# C4B63_4g486 (glycosomal malate dehydrogenase), Trypanosoma cruzi

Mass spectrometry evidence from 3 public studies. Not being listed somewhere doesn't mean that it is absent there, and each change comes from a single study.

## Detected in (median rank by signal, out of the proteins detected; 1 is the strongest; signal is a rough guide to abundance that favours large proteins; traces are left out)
- trypomastigotes	rank 30 of 2300 (1 study)

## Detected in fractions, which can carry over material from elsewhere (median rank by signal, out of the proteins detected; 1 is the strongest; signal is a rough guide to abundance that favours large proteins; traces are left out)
- cultured cells, soluble fraction	rank 380 of 2000 (1 study)

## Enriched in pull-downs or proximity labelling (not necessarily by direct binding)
- eIF4E3-GFP pull-down vs GFP alone, nutritional stress — tag pull-downs from Trypanosoma cruzi Dm28c epimastigotes expressing GFP-tagged proteins — 2.2× (n=3)